## CPL1, RNA polymerase II C-terminal domain phosphatase-like 1, Arabidopsis thaliana

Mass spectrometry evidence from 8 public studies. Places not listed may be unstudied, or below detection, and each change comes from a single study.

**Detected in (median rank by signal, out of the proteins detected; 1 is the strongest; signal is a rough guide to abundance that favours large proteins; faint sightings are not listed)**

• root; no. 2400 of 6200 (2 studies, 2400 to 2500)
• seedling; no. 2400 of 6000 (2 studies, 1600 to 3300)

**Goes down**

• 24 h white light vs 0 h (etiolated) — whole seedlings of Arabidopsis thaliana Col-0 grown 3 days in the dark — 1.8-fold (n=3)
• 72 h white light vs 0 h (etiolated) — whole seedlings of Arabidopsis thaliana Col-0 grown 3 days in the dark — 2.9-fold (n=3)
• 96 h white light vs 0 h (etiolated) — whole seedlings of Arabidopsis thaliana Col-0 grown 3 days in the dark — 2.9-fold (n=3)
• 150 mM NaCl for 2 days vs untreated, in Col-0 — seedlings of Arabidopsis thaliana Col-0 — 3-fold (n=3)

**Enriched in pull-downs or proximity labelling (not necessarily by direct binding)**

• GBPL3-TurboID-3HA pull-down vs wild-type control pull-down — streptavidin pull-downs from biotin-treated 7-day-old Arabidopsis thaliana seedlings — quantified only in GBPL3 bait (n=2)
• ACINUS-TurboID vs TurboID-YFP control — streptavidin pull-downs from 10-day-old Arabidopsis thaliana seedlings — 4.7-fold (n=3)
• ACINUSΔRSB-TurboID vs TurboID-YFP control — streptavidin pull-downs from 10-day-old Arabidopsis thaliana seedlings — 3.5-fold (n=3)
• PININ-TurboID vs TurboID-YFP control — streptavidin pull-downs from 10-day-old Arabidopsis thaliana seedlings — 17-fold (n=3)
• SR45-TurboID vs TurboID-YFP control — streptavidin pull-downs from 10-day-old Arabidopsis thaliana seedlings — 7.3-fold (n=3)